# CXE4 (Probable carboxylesterase 4, mitochondrial), Arabidopsis thaliana

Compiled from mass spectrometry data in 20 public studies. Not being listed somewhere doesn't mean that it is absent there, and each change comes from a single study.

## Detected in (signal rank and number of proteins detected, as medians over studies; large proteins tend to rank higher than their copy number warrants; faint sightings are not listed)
- seed [no. 2200 of 7800 (1 study)]
- rosette [no. 1700 of 3800 (3 studies, 1500 to 3000)]
- whole plant [no. 2600 of 7700 (2 studies, 2400 to 2700)]
- shoot [no. 2200 of 4100 (2 studies, 1400 to 3000)]
- seedling [no. 2400 of 4700 (7 studies, 1900 to 2900)]
- leaf [no. 2100 of 3200 (3 studies, 1900 to 2600)]

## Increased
- 24 h white light vs 0 h (etiolated), in whole seedlings of Arabidopsis thaliana Col-0 grown 3 days in the dark: 3-fold (n=3)
- 96 h white light vs 0 h (etiolated), in whole seedlings of Arabidopsis thaliana Col-0 grown 3 days in the dark: 3.3-fold (n=3)
- heterozygous uS10c deletion vs wild type, in 3-day-old Arabidopsis thaliana seedlings: 2.6-fold (n=3)
- var1-1 mutant vs wild type, under cold stress at 12 °C, in whole Arabidopsis thaliana plants: 2.4-fold (n=3)

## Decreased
- nitrogen starvation vs control with nitrogen, in Arabidopsis thaliana Col-0 plants: 1.8-fold (n=4)
- carbon starvation vs control with carbon, in atg5 knockout, in Arabidopsis thaliana plants: 1.8-fold (n=4)
- nitrogen starvation vs control with nitrogen, in atg5 knockout, in Arabidopsis thaliana plants: 2.1-fold (n=4)
- nitrogen starvation vs control with nitrogen, in atg7 knockout, in Arabidopsis thaliana plants: 2.2-fold (n=4)
- nitrogen starvation vs control with nitrogen, in atg8 nine-gene mutant, in Arabidopsis thaliana plants: 2-fold (n=4)